Title: Tmem94 Transmembrane protein 94, Mus musculus

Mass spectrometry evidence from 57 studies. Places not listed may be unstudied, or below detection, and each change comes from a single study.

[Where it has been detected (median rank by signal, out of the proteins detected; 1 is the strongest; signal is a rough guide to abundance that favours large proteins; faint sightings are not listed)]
- blood progenitor cells [#1400 of 8300 (1 study)]
- prefrontal cortex [#2600 of 6200 (3 studies, 2500 to 3700)]
- stomach [#3000 of 7700 (1 study)]
- cortical neurons [#3500 of 7700 (2 studies, 2100 to 5000)]
- hippocampus [#3500 of 7300 (4 studies, 2800 to 3700)]
- corpus callosum [#2800 of 4500 (1 study)]
- thalamus [#4000 of 8800 (1 study)]
- striatum [#3800 of 7800 (3 studies, 3800 to 4300)]
- nucleus accumbens [#3300 of 5400 (1 study)]
- MIN6 cells [#4200 of 8300 (1 study)]
- colon epithelium (Mus musculus with Citrobacter rodentium) [#3600 of 6300 (1 study)]
- retina [#4000 of 7500 (2 studies, 3100 to 5000)]
- hypothalamus [#3900 of 6700 (2 studies, 3700 to 4100)]
- cerebral cortex [#4000 of 6600 (5 studies, 1500 to 4300)]
- brain [#4300 of 7200 (12 studies, middle half 3800 to 4800)]
- pancreatic cancer cells [#4800 of 7100 (1 study)]
- hippocampal neurons [#5100 of 8000 (1 study)]
- liver [#5100 of 7900 (2 studies, 3500 to 6800)]
- brain endothelial cells [#4900 of 7200 (1 study)]
- intestinal epithelial cells [#5100 of 7300 (1 study)]
- thoracic aorta [#5300 of 7900 (1 study)]
- hepatoma cells [#5800 of 8600 (1 study)]
- kidney [#6800 of 11000 (1 study)]

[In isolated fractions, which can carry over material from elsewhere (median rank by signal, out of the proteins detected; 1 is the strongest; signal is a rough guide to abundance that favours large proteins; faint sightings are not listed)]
- M1 myeloid leukemia cells, cell surface [#260 of 990 (1 study)]

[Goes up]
- brain of C57BL/6J mice; 4 weeks vs 1 week of age: 1.9-fold (n=9)
- quiescent primary lung fibroblasts from mice, grown to confluence in culture; 450 mOsm/l medium vs 350 mOsm/l control, both at 37 °C: 2.4-fold (n=2)
- cultured primary mouse mast cells; IgE and IL-4 vs untreated: 1.7-fold (n=4)
- cultured primary mouse mast cells; IL-4 and IL-33 vs untreated: 2-fold (n=4)
- cultured primary mouse mast cells; IgE, IL-4 and IL-33 vs untreated: 1.6-fold (n=4)
- oocyte-like cells (mini-oocytes) induced in culture from mouse embryonic stem cells vs fully grown oocytes collected from ovaries of mice; 4F mini-oocytes (day 21) vs in vivo fully grown oocytes: 2-fold (n=3)

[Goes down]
- primary B cells from mouse lymph nodes; activated vs naive: quantified only in Naive (n=3)
- EpCAM+ colonic epithelial cells sorted from distal colon of C57BL/6 mice; wild-type C. rodentium-attached cells (6 dpi) vs uninfected: 1.4-fold (n=3)
- EpCAM+ colonic epithelial cells sorted from distal colon of C57BL/6 mice; CRM12 C. rodentium-attached cells (6 dpi) vs uninfected: 1.3-fold (n=3)
- corpus callosum of mice; lysolecithin lesion at 7 dpi vs no injection: quantified only in 0 dpi control (n=4)
- corpus callosum of mice; lysolecithin lesion at 14 dpi vs no injection: quantified only in 0 dpi control (n=5)

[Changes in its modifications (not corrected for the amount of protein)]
- S221 and/or S225 phosphorylation (Q7TSH8): mouse 3T3-L1 adipocytes differentiated in culture; chronic insulin vs untreated, both insulin-stimulated: 1.7-fold lower (n=4)
- S221 and/or S225 phosphorylation (Q7TSH8): mouse 3T3-L1 adipocytes differentiated in culture; dexamethasone vs untreated, both insulin-stimulated: 1.8-fold lower (n=4)
- S221 and/or S225 phosphorylation (Q7TSH8): mouse 3T3-L1 adipocytes differentiated in culture; TNF vs untreated, both insulin-stimulated: 1.7-fold lower (n=4)
- S221 and/or S225 phosphorylation (Q7TSH8): mouse 3T3-L1 adipocytes differentiated in culture; dexamethasone vs untreated, both unstimulated: 2.1-fold lower (n=4)
- S221 and/or S225 phosphorylation (Q7TSH8): mouse 3T3-L1 adipocytes differentiated in culture; TNF vs untreated, both unstimulated: 2.4-fold lower (n=4)
- S221 and/or S225 phosphorylation (Q7TSH8): mouse Ba/F3 pro-B cells expressing JAK2; ruxolitinib and EPO vs EPO alone, wild-type JAK2: 2-fold higher (n=4)
- S225 phosphorylation (Q7TSH8): quiescent primary lung fibroblasts from mice, grown to confluence in culture; 32 °C vs 37 °C, both in 350 mOsm/l medium: 1.6-fold higher (n=2)
- S444 phosphorylation (Q7TSH8): mouse Ba/F3 cells expressing FLT3-ITD with the insertion in the juxtamembrane domain; quizartinib (24 h) vs untreated: 2.4-fold higher (n=4)
- S444 and/or S445 phosphorylation (Q7TSH8): mouse 3T3-L1 adipocytes differentiated in culture; chronic insulin vs untreated, both insulin-stimulated: 1.6-fold lower (n=4)
- S444 and/or S445 phosphorylation (Q7TSH8): mouse 3T3-L1 adipocytes differentiated in culture; dexamethasone vs untreated, both insulin-stimulated: 1.9-fold lower (n=4)
- S444 and/or S445 phosphorylation (Q7TSH8): mouse 3T3-L1 adipocytes differentiated in culture; TNF vs untreated, both insulin-stimulated: 1.6-fold lower (n=4)
- S444 and/or S445 phosphorylation (Q7TSH8): mouse 3T3-L1 adipocytes differentiated in culture; dexamethasone vs untreated, both unstimulated: 2.8-fold lower (n=4)
- S445 phosphorylation (Q7TSH8): mouse Ba/F3 cells expressing FLT3-ITD with the insertion in the juxtamembrane domain; quizartinib (24 h) vs untreated: 2.3-fold higher (n=4)
- S454 phosphorylation (Q7TSH8): mouse 3T3-L1 adipocytes differentiated in culture; chronic insulin vs untreated, both insulin-stimulated: 2.6-fold lower (n=4)
- S517 phosphorylation (Q7TSH8): mouse Ba/F3 pro-B cells expressing JAK2 V617F; Ybx1 shRNA knockdown vs non-targeting shRNA: 1.9-fold lower (n=4)
- S517 phosphorylation (Q7TSH8): cortex of 4-6 week-old mice; TrkC D240A;D242A knock-in vs wild type: 1.8-fold lower (n=4)
- S517 phosphorylation (Q7TSH8): ULK1/ULK2 double knockout mouse embryonic fibroblasts; HBSS starvation (1 h) vs fed DMEM, in ULK1-re-expressing cells: 1.7-fold lower (n=5)
- S519 phosphorylation (Q7TSH8): mouse Ba/F3 pro-B cells expressing JAK2; EPO vs untreated, wild-type JAK2: 2.6-fold lower (n=4)
- S522 phosphorylation (Q7TSH8): 3T3-L1 adipocytes differentiated in culture from fibroblasts; insulin stimulation vs no insulin, both untreated: 1.6-fold higher (n=4)
- S522 phosphorylation (Q7TSH8): mouse Ba/F3 pro-B cells expressing JAK2; ruxolitinib and EPO vs EPO alone, wild-type JAK2: 2.3-fold higher (n=4)
- S801 phosphorylation (Q12767): Erk1-knockout, Erk2-null mouse embryonic stem cells expressing analogue-sensitive Erk2 Q103A and inducible cRAF-ErT2; 4OHT induction of cRAF-ErT2 (2 h) vs non-induced, both with DMSO: 1.3-fold higher (n=3)
- T450 phosphorylation (Q7TSH8): mouse 3T3-L1 adipocytes differentiated in culture; TNF vs untreated, both insulin-stimulated: 2.3-fold lower (n=4)